**Homo sapiens USP33 – Ubiquitin carboxyl-terminal hydrolase 33 [Q8TEY7]**

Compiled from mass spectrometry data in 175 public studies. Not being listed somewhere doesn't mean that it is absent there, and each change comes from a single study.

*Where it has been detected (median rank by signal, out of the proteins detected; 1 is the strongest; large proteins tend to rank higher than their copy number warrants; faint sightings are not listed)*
• high-grade glioma — no. 180 of 4600 (1 study)
• T-REx-293 cells — no. 2100 of 8900 (1 study)
• K029A cells — no. 2000 of 6600 (1 study)
• D283 Med cells — no. 2400 of 9600 (1 study)
• Flp-In T-REx 293 cells — no. 2700 of 8300 (1 study)
• proximal tubular epithelial cells — no. 2700 of 6400 (1 study)
• UM-UC-3 cells — no. 2200 of 4100 (2 studies, 2000 to 2400)
• SK-MEL-147 cells — no. 3000 of 8000 (1 study)
• SCaBER cells — no. 2500 of 5400 (1 study)
• LM2 cells — no. 3000 of 7100 (1 study)
• HepG2 cells — no. 3200 of 8200 (3 studies, 1200 to 5100)
• NCI-H929 cells — no. 3500 of 8500 (1 study)
• KYSE-270 cells — no. 3500 of 8300 (1 study)
• ovarian clear cell carcinoma cells — no. 3100 of 6100 (1 study)
• ovarian tumor — no. 3100 of 6400 (1 study)
• BLM cells — no. 3400 of 7700 (1 study)
• SU.86.86 cells — no. 3500 of 7900 (1 study)
• OV231 cells — no. 3400 of 7200 (1 study)
• A375 cells — no. 3400 of 7400 (4 studies, 2100 to 5200)
• KBM-7 cells — no. 3600 of 7500 (1 study)
• SUM159PT cells — no. 3500 of 7200 (1 study)
• bladder cancer cell lines — no. 3000 of 4900 (1 study)
• A431 cells — no. 3900 of 8000 (2 studies, 3600 to 4200)
• fibroblasts (Homo sapiens with Human betaherpesvirus 5) — no. 3600 of 6900 (1 study)
• 1321N1 cells — no. 4600 of 11000 (1 study)
• HT-29 cells — no. 3700 of 7100 (2 studies, 3300 to 4200)
• SK-MEL-2 cells — no. 4000 of 8000 (1 study)
• COR-L24 cells — no. 4200 of 8500 (1 study)
• HEK293T cells — no. 3900 of 7400 (8 studies, middle half 3600 to 4200)
• N/TERT-1 keratinocytes — no. 3800 of 6900 (1 study)
• THP-1 macrophages — no. 3600 of 6300 (2 studies, 3200 to 4100)
• LPS141 cells — no. 4200 of 8200 (1 study)
• embryoid bodies — no. 4500 of 9500 (1 study)
• fibroblasts (Homo sapiens with Murine respirovirus) — no. 4000 of 7300 (1 study)
• OCI-Ly1 cells — no. 4200 of 7900 (1 study)
• Flp-In 293 cells — no. 4100 of 7700 (1 study)
• MDA-MB-468 cells — no. 4900 of 11000 (1 study)
• HFFF-TERT fibroblasts (Homo sapiens with human cytomegalovirus) — no. 3600 of 5800 (1 study)
• fibroblasts — no. 4100 of 7300 (1 study)
• NCI-H2030 cells — no. 4300 of 7900 (1 study)
• 22Rv1 cells — no. 4200 of 7300 (1 study)
• RKO cells — no. 4100 of 7000 (1 study)
• HT-1080 cells — no. 4500 of 8500 (2 studies, 4400 to 4600)
• JJN-3 cells — no. 4500 of 8400 (1 study)
• induced pluripotent stem cells — no. 4400 of 8000 (5 studies, 3500 to 6500)
• SaOS-2 cells — no. 3600 of 5400 (2 studies, 2600 to 4700)
• kidney tubular epithelial cells — no. 4800 of 9200 (1 study)
• NCI-H1975 cells — no. 4500 of 7900 (1 study)
• HCT116 cells — no. 4600 of 8300 (7 studies, 4000 to 5800)
• HEL cells — no. 3800 of 5500 (1 study)
• TT cells — no. 4600 of 8100 (1 study)
• CD4+ T cells — no. 4500 of 7700 (1 study)
• HFFF-TERT fibroblasts (Homo sapiens with Human betaherpesvirus 5) — no. 4300 of 7000 (2 studies, 4200 to 4300)
• germinal vesicle oocytes — no. 4000 of 6000 (1 study)
• MDA-MB-231 cells — no. 4500 of 7700 (3 studies, 4300 to 5300)
• Hs 578T cells — no. 3900 of 5800 (1 study)
• U2OS cells — no. 4600 of 8000 (5 studies, 2400 to 6900)
• PEO1 cells — no. 4100 of 6300 (1 study)
• embryonic stem cells — no. 4900 of 9000 (3 studies, 4600 to 5800)
• retinal pigment epithelium — no. 4400 of 7100 (1 study)
• A549 cells (Homo sapiens with Simian adenovirus Y25 with Severe acute respiratory syndrome coronavirus 2) — no. 4200 of 6400 (1 study)
• HEK293 cells — no. 4600 of 7700 (13 studies, middle half 4200 to 5000)
• ARPE-19 cells — no. 4800 of 8300 (1 study)
• Jurkat cells — no. 4600 of 7700 (1 study)
• HaCaT cells — no. 4000 of 5800 (1 study)
• THP-1 macrophages (Homo sapiens with Vaccinia virus) — no. 4500 of 7200 (1 study)
• valve interstitial cells — no. 4600 of 7600 (1 study)
• SH-SY5Y cells — no. 5100 of 9400 (2 studies, 4200 to 6100)
• bone marrow mesenchymal stromal cells — no. 4100 of 5800 (1 study)
• Huh7 cells (Homo sapiens with Severe acute respiratory syndrome coronavirus 2) — no. 4600 of 7600 (1 study)
• A673 cells — no. 4300 of 6300 (1 study)
• SK-MEL-28 cells — no. 5600 of 11000 (1 study)
• HFFF-TERT fibroblasts (Homo sapiens with Vaccinia virus) — no. 4500 of 6900 (2 studies, 4000 to 5100)
• A549 cells — no. 4500 of 6900 (3 studies, 4200 to 5000)
• SEM cells — no. 4900 of 8100 (1 study)
• 293T cells — no. 4800 of 7600 (1 study)
• MD55A3 cells — no. 4800 of 7700 (1 study)
• iPSC-derived cardiomyocytes — no. 5100 of 8600 (2 studies, 4200 to 6100)
• glioma stem cells — no. 5100 of 8500 (2 studies, 4000 to 6300)
• 293T cells (Homo sapiens with Severe acute respiratory syndrome coronavirus 2) — no. 4900 of 7600 (1 study)
• HFFF-TERT fibroblasts — no. 4700 of 6900 (2 studies, 3900 to 5500)
• foreskin fibroblasts — no. 5300 of 9000 (1 study)
• renal proximal tubular epithelial cells — no. 4900 of 7500 (1 study)
• IMR-90 cells — no. 4900 of 7500 (1 study)
• PC-3 cells — no. 5000 of 7900 (2 studies, 4800 to 5300)
• TIG-3 cells — no. 4600 of 6700 (1 study)
• NB1 cells — no. 4600 of 6700 (1 study)
• SNU-C5 cells — no. 5100 of 8000 (1 study)
• NCI-H1568 cells — no. 4900 of 7200 (1 study)
• renal proximal tubular epithelial cells (Homo sapiens with BK polyomavirus) — no. 5000 of 7500 (1 study)
• OV81.2 cells — no. 4900 of 7200 (1 study)
• 1BR3-hTERT cells — no. 5000 of 7400 (1 study)
• SNU-C5 cells (Homo sapiens with Escherichia coli) — no. 5600 of 9100 (1 study)
• PANC-1 cells — no. 5400 of 8500 (2 studies, 5200 to 5600)
• HAP1 cells — no. 5000 of 7300 (2 studies, 4800 to 5300)
• A549 cells (Homo sapiens with Influenza A virus) — no. 5500 of 8800 (2 studies, 5500 to 5600)
• Merkel cell carcinoma xenograft tumor (Homo sapiens with Mus musculus) — no. 6100 of 11000 (1 study)
• OVCAR-3 cells — no. 5500 of 8700 (2 studies, 4300 to 6800)
• MM.1S cells — no. 5500 of 8300 (1 study)
• induced neurons — no. 5500 of 8100 (2 studies, 4400 to 6500)
• Huh7 cells — no. 6000 of 9800 (3 studies, 4600 to 6300)
• trophectoderm-like cells — no. 5700 of 8600 (1 study)
• MCF7 cells — no. 5500 of 7800 (1 study)
• prefrontal cortex — no. 5800 of 8500 (1 study)
• prostate cancer cells — no. 6200 of 9600 (1 study)
• LS180 cells — no. 6700 of 11000 (1 study)
• MIA PaCa-2 cells — no. 6000 of 8600 (1 study)

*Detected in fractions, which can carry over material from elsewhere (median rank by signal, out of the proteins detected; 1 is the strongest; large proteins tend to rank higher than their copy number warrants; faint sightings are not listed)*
• HEK293T cells, REEP5-positive ER membrane vesicles — no. 300 of 3700 (1 study)
• HEK293T cells, SEC61b-positive ER membrane vesicles — no. 430 of 1700 (1 study)
• HEK293T cells, microsomes — no. 1500 of 6400 (1 study)

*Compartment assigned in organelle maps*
• endoplasmic reticulum (UniProt gives cytoplasm and perinuclear region) — HEK293 cells, SGBS adipocytes, THP-1 cells
• endoplasmic reticulum, including peroxisome (UniProt gives cytoplasm and perinuclear region) — NCI-H322 cells, U251 cells

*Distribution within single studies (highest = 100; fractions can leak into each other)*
• BT-549 cells 100, HCC70 cells 78, SK-BR-3 cells 74, HCC1187 cells 73, down to MCF7 cells 53
• HEK293T cells 100, CAL-33 cells 70, SK-N-AS cells 55, Jurkat cells 19
• SK-MEL-147 cells 100, A431 cells 79, BLM cells 78, SK-MEL-2 cells 58, down to Jurkat cells 22
• fractions of HEK293T cells: REEP5-positive ER membrane vesicles 100, microsomes 13, whole 5
• fractions of HEK293T cells: SEC61b-positive ER membrane vesicles 100, microsomes 15, whole 8

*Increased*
• human 22Rv1 prostate cancer cells vs human RWPE-1 benign prostate epithelial cells; 22Rv1 prostate cancer cells vs benign RWPE-1 cells, both in MEM: 1.7-fold (n=3)
• human acute myeloid leukaemia cells; TGS1 knockdown vs control shRNA: 2-fold (n=3)
• primary B cells isolated from human peripheral blood and cultured; EBV infection (2 days) vs uninfected: 2-fold (n=3)
• primary B cells isolated from human peripheral blood and cultured; EBV infection (4 days) vs uninfected: 1.7-fold (n=3)
• primary B cells isolated from human peripheral blood and cultured; EBV infection (7 days) vs uninfected: 1.7-fold (n=3)
• primary B cells isolated from human peripheral blood and cultured; EBV infection (14 days) vs uninfected: 1.5-fold (n=3)
• primary B cells isolated from human peripheral blood and cultured; EBV infection (28 days) vs uninfected: 1.4-fold (n=3)
• cultured human cells; covalent PIN1 inhibitor CL41 vs DMSO: 1.6-fold (n=2)
• cultured human cells; covalent PIN1 inhibitor CL71 vs DMSO: 1.5-fold (n=2)
• cultured human cells; covalent PIN1 inhibitor CL74 vs DMSO: 1.4-fold (n=2)
• human HEK293 cells; alternative oxidase expression vs none, in COX4I1/COX4I2 knockout cells: 2.2-fold (n=3, technical repeats)
• human HEK293T cells; chronic heat stress 39 °C for 1 day vs 37 °C, wild type: 2-fold (n=3)
• human HEK293T cells; MG132 vs DMSO in cysteine-free medium: 2.6-fold (n=4)
• human HFFF-TERT fibroblasts; MG132 (from 2 h after infection) vs no MG132, in vaccinia virus infection at 12 h: 1.5-fold (n=3)
• human induced pluripotent stem cells 201B7 vs human dermal fibroblasts HDF1388 in culture; iPSC 201B7 vs parental dermal fibroblasts: 1.7-fold (n=3)
• human LNCaP cells grown in charcoal-stripped serum medium; 10 nM R1881 vs ethanol vehicle: 2.4-fold (n=3)
• human MCF7 breast cancer cells; long-term estrogen-deprived (LTED) vs parental, both serum-starved and unstimulated: 1.7-fold (n=3)
• human OPM2 multiple myeloma cells; 3 nM carfilzomib (16 h) vs DMSO: 1.4-fold (n=3)
• human PC3 prostate cancer cells vs human RWPE-1 benign prostate epithelial cells; PC3 prostate cancer cells vs benign RWPE-1 cells, both in MEM: 2.1-fold (n=3)
• human induced pluripotent stem cell-derived retinal pigment epithelium monolayers; 12 h after enzymatic dissociation vs undissociated monolayer: 1.4-fold (n=3)
• human induced pluripotent stem cell-derived retinal pigment epithelium monolayers; 48 h after enzymatic dissociation vs undissociated monolayer: 1.3-fold (n=3)
• small extracellular vesicles from human triple-negative breast cancer cells; chloroquine vs untreated: 1.3-fold (n=3)
• human VCaP prostate cancer cells after 2 days in hormone-deprived medium; 1 nM R1881 for 14 h vs DMSO: 3.1-fold (n=3)
• human VCaP prostate cancer cells after 2 days in hormone-deprived medium; 1 nM R1881 for 28 h vs DMSO: 1.6-fold (n=3)

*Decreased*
• human A375 melanoma cells; riboflavin-deficient vs 1 µM riboflavin medium, 144 h: 1.6-fold (n=5)
• human A549-ACE2 cells; SARS-CoV-2 infection (24 h) vs uninfected: 1.4-fold (n=2)
• human Calu-3 cells; SARS-CoV-2 infection (24 h) vs mock: 1.5-fold (n=3)
• cultured human cells (FamC set); Torin vs DMSO: 1.6-fold (n=4)
• human Daoy medulloblastoma cells; LIN28B siRNA vs non-targeting control siRNA: 1.6-fold (n=3)
• embryoid bodies differentiated from human H9 embryonic stem cells vs human H9 embryonic stem cells; embryoid body differentiation vs undifferentiated stem cells: 1.4-fold (n=3)
• embryoid bodies differentiated from human HS980 embryonic stem cells vs human HS980 embryonic stem cells; embryoid body differentiation vs undifferentiated stem cells: 1.3-fold (n=3)
• human HCC827 lung adenocarcinoma cells; gefitinib-resistant HCC827/GR vs parental HCC827: 1.5-fold (n=3)
• human HEK293 cells; BI03058451 (1 µM, 24 h) vs DMSO: 1.9-fold (n=3)
• human HEK293 cells; cycloheximide (100 µg/ml, 24 h) vs DMSO: 1.9-fold (n=3)
• human HEK293 cells; CC-885 (1 µM, 24 h) vs DMSO: 1.8-fold (n=3)
• human HEK293 cells; COX6B1 knockout vs wild type: 1.8-fold (n=3)
• human HEK293T cells; DMAC1 knockout vs wild type: 2.7-fold (n=3)
• human HEK293T cells; NDUFB3 knockout vs wild type: 1.8-fold (n=3)
• human HEK293T cells; NDUFB10 knockout vs wild type: 1.9-fold (n=3)
• human HepG2 hepatoma cells; acetaminophen plus interleukin-6 vs interleukin-6 alone: 1.5-fold (n=3)
• human HFFF-TERT telomerase-immortalised foreskin fibroblasts; MVA infection (12 h) vs mock-infected: 2-fold (n=2)
• human HFFF-TERT telomerase-immortalised foreskin fibroblasts; MVA infection (18 h) vs mock-infected: 2.2-fold (n=2)
• human HFFF-TERT telomerase-immortalised foreskin fibroblasts; MVA infection with cytosine arabinoside (18 h) vs mock-infected: 1.4-fold (n=2)
• human HT29 colorectal cancer cells; PHD2 and GSTP1 double knockout vs control: 1.7-fold (n=3)
• induced hepatocytes differentiated from human iPSCs in culture vs human induced pluripotent stem cells; induced hepatocytes vs iPSCs, both control: 2.6-fold (n=5)
• H9 human embryonic stem cells differentiating into induced neurons by NGN2 induction; day 2 vs day 0 of neuronal differentiation: 1.3-fold (n=2)
• H9 human embryonic stem cells differentiating into induced neurons by NGN2 induction; day 4 vs day 0 of neuronal differentiation: 1.5-fold (n=2)
• H9 human embryonic stem cells differentiating into induced neurons by NGN2 induction; day 6 vs day 0 of neuronal differentiation: 1.6-fold (n=2)
• H9 human embryonic stem cells differentiating into induced neurons by NGN2 induction; day 8 vs day 0 of neuronal differentiation: 1.6-fold (n=2); this study has 2 more such comparisons
• human induced pluripotent stem cells differentiated into keratinocytes in culture; day 17 of differentiation vs day 0: 1.5-fold (n=5)
• human KOLF2.1J iPSCs differentiated into neurons in culture; day 3 of neuronal differentiation vs undifferentiated iPSCs: 1.8-fold (n=5)
• human K029A melanoma cells; chronic BRAF-inhibitor resistant vs parental, both DMSO-treated: 1.3-fold (n=3)
• human LNCaP cells; compound T (48 h) vs DMSO: 2.1-fold (n=3)
• human MDA-MB-231 triple-negative breast cancer cells; radioresistant vs parental (radiosensitive): 3-fold (n=3)
• human MHH-ES-1 Ewing sarcoma cells with doxycycline-inducible EWSR1-FLI1 shRNA; doxycycline-induced EWSR1-FLI1 knockdown vs untreated: 1.7-fold (n=3)
• human MM.1S multiple myeloma cells; E14 (1 µM, 18 h) vs DMSO: 1.7-fold (n=4)
• human PaTu-8902 pancreatic cancer cells; 5 uM brequinar (7 days) vs DMSO: 1.5-fold (n=3)
• human PaTu-8988T pancreatic cancer cells; 5 uM brequinar (24 h) vs DMSO: 1.4-fold (n=3)
• human PC3 cells; compound T (48 h) vs DMSO: 3.9-fold (n=3)
• in vitro differentiated human SGBS adipocytes; 10 µM TBBPA vs DMSO (8 days): 1.8-fold (n=4)
• PMA-differentiated human THP-1 macrophages; MVA infection (12 h) vs mock-infected (12 h): 1.6-fold (n=2)
• PMA-differentiated human THP-1 macrophages; MVA infection with cytosine arabinoside (12 h) vs mock-infected (12 h): 1.5-fold (n=2)
• human naive pluripotent stem cells differentiated in 2D culture toward trophectoderm; 2% DMSO vs N2B27 medium without DMSO: 1.7-fold

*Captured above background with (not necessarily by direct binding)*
• anti-HA pull-downs of lysate from human BT549 breast cancer cells; HA-Ub-PA probe pull-down vs no-probe control: quantified only in HA-Ub-PA probe (n=2)
• anti-HA pull-downs of lysate from human BT549 breast cancer cells; HA-Ub-VME probe pull-down vs no-probe control: quantified only in HA-Ub-VME probe (n=2)
• streptavidin pull-downs of biotinylated proteins from human cells with doxycycline-inducible TurboID fusions; RAF1 catalytic domain-TurboID vs GFP-TurboID, both in full medium: 3.5-fold (n=3)
• streptavidin pull-downs of biotinylated proteins from human HCT116 cells expressing endogenous miniTurbo fusions; TOM20-miniTurbo BioID vs CPT1A-miniTurbo BioID control: 2-fold (n=2)
• GFP-Trap pull-downs from human HEK-293 T-REx Flp-In cells; GFP-METTL9 pull-down vs GFP alone: quantified only in GFP-METTL9 (n=3)
• anti-FLAG pull-downs of mitochondria from human HEK293 Flp-In T-REx cells; FLAG-TOM20 pull-down vs control pull-down: 4.3-fold (n=4)
• anti-FLAG pull-downs from human HEK293T cells; FLAG-USP19 pull-down vs FLAG-MXRA8 pull-down: 4.2-fold (n=4)
• anti-FLAG pull-downs from mitochondria of human HEK293T cells; TOMM22-FLAG pull-down vs empty vector pull-down, both after tBu-PhoX crosslinking: quantified only in TOMM22-FLAG crosslinked (n=5)
• human HEK293T cells expressing EMC3-mScarlet epitope-tag constructs; ER-tag anti-HA IP vs control-tag IP: quantified only in ER IP (n=3)
• streptavidin pull-downs from ER membrane fractions of human HEK293T cells treated with oleic acid; TurboID-TMEM120A vs TurboID-NES: 12-fold (n=3)
• anti-GFP pull-downs from human MDA-MB-231 breast cancer cells stably expressing GFP or GFP-PRICKLE1; GFP-PRICKLE1 pull-down vs GFP alone: quantified only in GFP-PRICKLE1 (n=2)
• streptavidin pull-downs from human RCC4 clear cell renal carcinoma cells expressing TurboID fusions; HILPDA-TurboID pull-down vs NES-TurboID pull-down: quantified only in HILPDA bait (n=2)
• anti-HA pull-downs from human SH-SY5Y neuroblastoma cell lysates; HA-Ub-PA probe pull-down vs no-probe control: 2.6-fold (n=2)
• anti-HA pull-downs from human SH-SY5Y neuroblastoma cell lysates; HA-Ub-PA probe pull-down vs no-probe control: quantified only in probe, DMSO (n=2)
• anti-telomere-factor ChIP pull-downs of crosslinked chromatin from human U2OS cells; ZBTB48 ChIP vs IgG ChIP: quantified only in ZBTB48 ChIP (n=4)
• APEX2 proximity-labelling streptavidin pull-downs from human U2OS Flp-In T-REx cells expressing mitochondria-anchored FRB-FIS1; APEX2-ULK1-K46I vs APEX2 alone, both tethered to mitochondria: 2.9-fold (n=3)

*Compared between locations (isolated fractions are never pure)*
• human HEK293T cells expressing cleavable epitope-tagged REEP5; microsomes vs cell lysate: 2.6-fold higher (n=3)
• human HEK293T cells expressing cleavable epitope-tagged SEC61b; microsomes vs cell lysate: 1.9-fold higher (n=3)
• Homo sapiens; HT-29 cells vs iPSCs: 1.4-fold lower (n=3)
• Homo sapiens; RKO cells vs iPSCs: 1.3-fold lower (n=3)

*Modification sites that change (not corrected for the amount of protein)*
• S377 phosphorylation (Q8TEY7): human MIA PaCa-2 pancreatic cancer cells; MRTX1257 (24 h) vs DMSO: 1.8-fold higher (n=4)
• S377 phosphorylation (Q8TEY7): human OVCAR5 ovarian cancer cells; cisplatin for 24 h vs untreated, V5-CT45 cells: 2.7-fold lower (n=4)
• S387 phosphorylation (Q8TEY7): human DLD-1 cells; 10% serum (10 min) vs untreated: 16-fold lower (n=4)
• S439 phosphorylation (Q8TEY7): human OVCAR5 ovarian cancer cells; cisplatin for 24 h vs untreated, V5 control cells: 3.3-fold lower (n=4)
• S439 phosphorylation (Q8TEY7): human OVCAR5 ovarian cancer cells; cisplatin for 24 h vs untreated, V5-CT45 cells: 3.4-fold lower (n=4)
• S439 phosphorylation (Q8TEY7): human pancreatic ductal adenocarcinoma cells; copanlisib (24 h) vs vehicle control (24 h): 2.3-fold lower (n=3)
• S439 phosphorylation (Q8TEY7): human pancreatic ductal adenocarcinoma cells; copanlisib plus subasumstat (24 h) vs vehicle control (24 h): 2.1-fold lower (n=3)
• S439 phosphorylation (Q8TEY7): human retinal pigment epithelial cells; okadaic acid vs untreated: 1.6-fold lower (n=3)
• S439 phosphorylation (Q8TEY7): human pluripotent stem cells differentiating into cerebral organoids; 8 days vs 0 min of differentiation: 1.4-fold lower (n=4)
• S439 phosphorylation (Q8TEY7): human SW837 colorectal cancer cells; MRTX1257 (24 h) vs DMSO: 1.4-fold lower (n=4)